# PHF20 (PHD finger protein 20), Homo sapiens [Q9BVI0]

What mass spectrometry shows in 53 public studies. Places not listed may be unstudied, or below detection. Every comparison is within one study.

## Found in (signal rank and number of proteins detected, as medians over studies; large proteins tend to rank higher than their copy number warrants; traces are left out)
embryoid bodies  no. 4100 of 9500 (1 study)
NALM-6 cells  no. 3900 of 8100 (1 study)
NCI-H929 cells  no. 4000 of 8500 (1 study)
Jurkat cells  no. 4100 of 8100 (2 studies, 3100 to 5000)
MOLT-4 cells  no. 3200 of 5000 (1 study)
MIA PaCa-2 cells  no. 3800 of 6100 (1 study)
D283 Med cells  no. 4800 of 9600 (1 study)
CD4+ T cells  no. 4400 of 7700 (1 study)
induced pluripotent stem cells  no. 4300 of 7100 (3 studies, 4200 to 5000)
JJN-3 cells  no. 4700 of 8400 (1 study)
T-ALL cells  no. 4400 of 7500 (1 study)
MAST109 cells  no. 4800 of 8700 (1 study)
KYSE-270 cells  no. 4900 of 8300 (1 study)
MD55A3 cells  no. 4700 of 7700 (1 study)
SH-SY5Y cells  no. 5200 of 8700 (3 studies, 3200 to 6300)
Mast97 cells  no. 5200 of 8700 (1 study)
KCNR cells  no. 5200 of 8700 (1 study)
K562 cells  no. 5000 of 8100 (1 study)
MDA-MB-468 cells  no. 6200 of 11000 (1 study)
COR-L24 cells  no. 5500 of 8500 (1 study)
HepG2 cells  no. 5500 of 8200 (1 study)
OCI-Ly1 cells  no. 5400 of 7900 (1 study)
embryonic stem cells  no. 6100 of 8900 (1 study)
iPSC-derived cardiomyocytes  no. 6800 of 11000 (1 study)
HCT116 cells  no. 7100 of 11000 (1 study)
LS180 cells  no. 7500 of 11000 (1 study)

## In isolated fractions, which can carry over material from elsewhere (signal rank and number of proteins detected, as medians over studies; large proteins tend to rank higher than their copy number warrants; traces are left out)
Huh7 cells, nucleus  no. 1200 of 4200 (1 study)

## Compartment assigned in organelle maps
nucleus  NCI-H1568 cells, NCI-H2009 cells, NCI-H727 cells, HEK293 cells
high-density nucleosol, including ribosome  HCC827 cells, MCF7 cells, U251 cells
nucleus, including speckles  HCC827 cells, NCI-H322 cells

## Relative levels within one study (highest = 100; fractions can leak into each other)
bone cancer cell lines 100, endometrium cancer cell lines 81, esophagus cancer cell lines 75, haematopoietic and lymphoid cancer cell lines 71, down to thyroid cancer cells 38
SK-BR-3 cells 100, HCC1569 cells 83, LCC2 cells 57, HCC1187 cells 55, down to HCC70 cells 48
fractions of neural stem cells: nucleus 100, whole 15, cytosol 7

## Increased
human K029A melanoma cells; pitavastatin plus GGPP vs pitavastatin alone, in BRAF-inhibitor resistant cells: 1.3× (n=3)
early-stage non-small cell lung cancer tumours; large cell neuroendocrine carcinoma vs adenocarcinoma: 1.7× (n=10)

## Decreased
primary B cells isolated from human peripheral blood and cultured; EBV infection (4 days) vs uninfected: 1.9× (n=3)
primary B cells isolated from human peripheral blood and cultured; EBV infection (7 days) vs uninfected: 2.5× (n=3)
primary B cells isolated from human peripheral blood and cultured; EBV infection (14 days) vs uninfected: 2.8× (n=3)
primary B cells isolated from human peripheral blood and cultured; EBV infection (28 days) vs uninfected: 2.6× (n=3)
human Calu-3 cells; SARS-CoV-2 infection (24 h) vs mock: 1.3× (n=3)
10-week cortical organoids differentiated from human induced pluripotent stem cells vs human induced pluripotent stem cells (UCLiOO017-A-1 line); cortical organoids (IDMA medium) vs undifferentiated iPSCs: quantified only in iPSC (n=3)
embryoid bodies differentiated from human hi12 iPSCs vs human hi12 induced pluripotent stem cells; embryoid bodies vs iPSCs: 1.5× (n=3)
human HCC827 lung adenocarcinoma cells; gefitinib-resistant HCC827/GR vs parental HCC827: quantified only in HCC827 parental (n=3)
human HCT116 cells with auxin-inducible degron-tagged UPF1; auxin-induced UPF1 depletion (24 h) vs DMSO: 1.5× (n=4)
human HT29 colorectal cancer cells; PHD2 and GSTP1 double knockout vs control: 2.4× (n=3)
induced hepatocytes differentiated from human iPSCs in culture vs human induced pluripotent stem cells; induced hepatocytes vs iPSCs, both control: quantified only in iPSC control (n=5)
H9 human embryonic stem cells differentiating into induced neurons by NGN2 induction; day 2 vs day 0 of neuronal differentiation: 1.7× (n=2)
H9 human embryonic stem cells differentiating into induced neurons by NGN2 induction; day 4 vs day 0 of neuronal differentiation: 1.9× (n=2)
H9 human embryonic stem cells differentiating into induced neurons by NGN2 induction; day 6 vs day 0 of neuronal differentiation: 1.8× (n=2)
H9 human embryonic stem cells differentiating into induced neurons by NGN2 induction; day 8 vs day 0 of neuronal differentiation: 1.9× (n=2); this study has 2 more such comparisons
human iPSC-derived cells carrying doxycycline-inducible NGN2, cultured feeder-free; day 7 of neuronal induction vs undifferentiated iPSCs: 1.8× (n=3)
human iPSC-derived cells carrying doxycycline-inducible NGN2, cultured feeder-free; day 14 of neuronal induction vs undifferentiated iPSCs: 1.8× (n=3)
human induced pluripotent stem cells differentiated into keratinocytes in culture; day 17 of differentiation vs day 0: 4.2× (n=5)
human KOLF2.1J iPSCs differentiated into neurons in culture; day 7 of neuronal differentiation vs undifferentiated iPSCs: 2.9× (n=5)
human PaTu-8902 pancreatic cancer cells; 5 uM brequinar (7 days) vs DMSO: 1.5× (n=3)
human PaTu-8988T pancreatic cancer cells; 5 uM brequinar (24 h) vs DMSO: 1.5× (n=3)
chromatin fraction of human U2OS cells; H2O2 (20 min) vs untreated: 1.7× (n=4)

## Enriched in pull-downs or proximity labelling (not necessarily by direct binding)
native mononucleosome chromatin immunoprecipitates from human HEK293T cells; VPS72 antibody IP vs GFP antibody IP: quantified only in VPS72 IP (n=2)
anti-FLAG pull-downs from human THP1 cells; FLAG-KANSL2 pull-down vs parental cells without tag: 35× (n=4)
anti-FLAG pull-downs from human THP1 cells; FLAG-KANSL3 pull-down vs parental cells without tag: 21× (n=4)
anti-FLAG pull-downs from human THP1 cells; FLAG-KAT8 pull-down vs parental cells without tag: 16× (n=4)

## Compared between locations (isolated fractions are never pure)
Homo sapiens CD4+ T cells; nucleus vs cytosol, resting cells: 6.1× higher (n=3)
human neural stem cells; nucleus vs whole cell input: 6.7× higher (n=4)
human neural stem cells; nucleus vs cytosol: 14× higher (n=4)

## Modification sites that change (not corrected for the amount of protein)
K205 acetylation (Q9BVI0): human HAP1 cells; HDAC3 knockout with catalytically inactive HDAC3 vs wild type: 1.5× higher (n=3)
K211 acetylation (Q9BVI0): human HAP1 cells; HDAC3 knockout with catalytically inactive HDAC3 vs wild type: 1.6× higher (n=3)
K211 acetylation (Q9BVI0): human JJN3 multiple myeloma cells; KANSL2 knockout vs wild type: 2.4× lower (n=4)
K491 acetylation (Q9BVI0): human JJN3 multiple myeloma cells; KANSL2 knockout vs wild type: 2.1× lower (n=4)
K504 acetylation (Q9BVI0): human JJN3 multiple myeloma cells; KANSL2 knockout vs wild type: 4.4× lower (n=4)
K818 acetylation (Q9BVI0): human JJN3 multiple myeloma cells; KANSL2 knockout vs wild type: 1.5× lower (n=4)
K843 acetylation (Q9BVI0): human HAP1 cells; HDAC3 knockout with catalytically inactive HDAC3 vs wild type: 1.5× higher (n=3)
S159 phosphorylation (Q9BVI0): human NCI-H358 lung cancer cells; MRTX1257 (24 h) vs DMSO: 1.5× lower (n=4)
S159 phosphorylation (Q9BVI0): human pancreatic ductal adenocarcinoma cells; copanlisib (24 h) vs vehicle control (24 h): 2.8× lower (n=3)
S159 phosphorylation (Q9BVI0): human pancreatic ductal adenocarcinoma cells; copanlisib plus subasumstat (24 h) vs vehicle control (24 h): 2.2× lower (n=3)
S159 phosphorylation (Q9BVI0): human pluripotent stem cells differentiating into cerebral organoids; 8 days vs 0 min of differentiation: 1.9× lower (n=4)
S248 phosphorylation (Q9BVI0): human A549 cells; HBSS starvation (1 h) vs fed DMEM: 1.7× lower (n=6)
S248 phosphorylation (Q9BVI0): human pancreatic ductal adenocarcinoma cells; copanlisib (24 h) vs vehicle control (24 h): 2.4× lower (n=3)
S248 phosphorylation (Q9BVI0): human pancreatic ductal adenocarcinoma cells; copanlisib plus subasumstat (24 h) vs vehicle control (24 h): 2.2× lower (n=3)
S415 phosphorylation (Q9BVI0): human MIA PaCa-2 cells; 10% serum (10 min) vs untreated: 20× lower (n=4)
S488 phosphorylation (Q9BVI0): human NCI-H358 lung cancer cells; MRTX1257 (24 h) vs DMSO: 1.9× lower (n=4)
S488 phosphorylation (Q9BVI0): human MIA PaCa-2 pancreatic cancer cells; MRTX1257 (24 h) vs DMSO: 2.5× lower (n=4)
S488 phosphorylation (Q9BVI0): human MIA PaCa-2 cells; 10% serum (10 min) vs untreated: 1.8× lower (n=4)
S488 phosphorylation (Q9BVI0): human PANC-1 pancreatic carcinoma cells; vvDD-IL2 vaccinia virus infection vs mock: 1.5× lower (n=4)
S488 phosphorylation (Q9BVI0): human pancreatic ductal adenocarcinoma cells; copanlisib (24 h) vs vehicle control (24 h): 2.2× lower (n=3)
S488 phosphorylation (Q9BVI0): human pancreatic ductal adenocarcinoma cells; copanlisib plus subasumstat (24 h) vs vehicle control (24 h): 1.8× lower (n=3)
S488 phosphorylation (Q9BVI0): human RPE1 epithelial cells; DYRK1B-SFB overexpression (doxycycline, 36 h) vs DYRK1B control line: 1.8× lower (n=2)
S488 phosphorylation (Q9BVI0): human pluripotent stem cells differentiating into cerebral organoids; 4 days vs 0 min of differentiation: 1.3× lower (n=4)
S488 phosphorylation (Q9BVI0): human pluripotent stem cells differentiating into cerebral organoids; 8 days vs 0 min of differentiation: 1.6× lower (n=4)
S488 phosphorylation (Q9BVI0): human SW837 colorectal cancer cells; MRTX1257 (24 h) vs DMSO: 1.3× lower (n=4)
S488 phosphorylation (Q9BVI0): human SW837 colorectal cancer cells; MRTX1257 (72 h) vs DMSO: 1.4× lower (n=4)
S519 phosphorylation (Q9BVI0): human Jurkat T cells; activation for 18 h vs unstimulated: 2.2× lower (n=3)
S519 phosphorylation (Q9BVI0): human pluripotent stem cells differentiating into cerebral organoids; 8 days vs 0 min of differentiation: 1.4× lower (n=4)
S878 phosphorylation (Q9BVI0): human DLD-1 cells; 10% serum (10 min) vs untreated: 4× higher (n=4)
S902 phosphorylation (Q9BVI0): human NCI-H358 lung cancer cells; MRTX1257 (24 h) vs DMSO: 1.5× lower (n=4)
S902 phosphorylation (Q9BVI0): human MIA PaCa-2 pancreatic cancer cells; MRTX1257 (24 h) vs DMSO: 1.4× lower (n=4)